## Rattus norvegicus Nudt1 (Oxidized purine nucleoside triphosphate hydrolase)

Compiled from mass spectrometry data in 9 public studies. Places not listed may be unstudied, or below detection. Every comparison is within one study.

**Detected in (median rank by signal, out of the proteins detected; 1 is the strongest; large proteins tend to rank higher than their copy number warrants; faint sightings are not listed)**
- urine | no. 520 of 1900 (1 study)
- INS-1 832/13 cells | no. 1400 of 3200 (1 study)
- INS-1 cells | no. 2300 of 5000 (1 study)
- spinal cord | no. 3400 of 6000 (2 studies, 3300 to 3500)
- cardiomyocytes | no. 3400 of 5500 (1 study)
- INS-1E cells | no. 5100 of 10000 (1 study)
- cultured neuronal cells | no. 4100 of 6300 (1 study)
- primitive heart tube | no. 4700 of 7100 (1 study)

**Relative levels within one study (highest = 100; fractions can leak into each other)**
- fractions of INS-1E cells: cytoplasm 100, whole 43, membranes 10

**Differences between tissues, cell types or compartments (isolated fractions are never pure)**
- cytoplasm vs total lysate — Rattus norvegicus INS-1E cells — 1.7x higher (n=3)
- membrane fraction vs total lysate — Rattus norvegicus INS-1E cells — 5.5x lower (n=3)
- nucleus vs total lysate — Rattus norvegicus INS-1E cells — quantified only in total (n=3)